# Homo sapiens SRD5A1 – 3-oxo-5-alpha-steroid 4-dehydrogenase 1

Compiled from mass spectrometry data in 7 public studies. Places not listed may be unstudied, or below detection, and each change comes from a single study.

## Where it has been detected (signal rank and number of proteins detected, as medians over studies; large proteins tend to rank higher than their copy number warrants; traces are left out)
  hepatocyte spheroids	rank 2000 of 3200 (1 study)
  hepatocytes	rank 2800 of 4500 (3 studies, 2400 to 3100)

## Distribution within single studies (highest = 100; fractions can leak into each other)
  BT-20 cells 100, MDA-MB-157 cells 73, HCC38 cells 64, MCF7 cells 62, down to T47D cells 27

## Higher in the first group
  human LNCaP cells grown in charcoal-stripped serum medium; 10 nM R1881 vs ethanol vehicle: quantified only in R1881 (n=3)

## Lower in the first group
  immune cell-depleted cell pellets (tumor, hepatocyte and stromal cells) from liver tissue of patients with hepatocellular carcinoma; hepatocellular carcinoma tumor vs adjacent non-tumorous liver: 3.1× (n=29)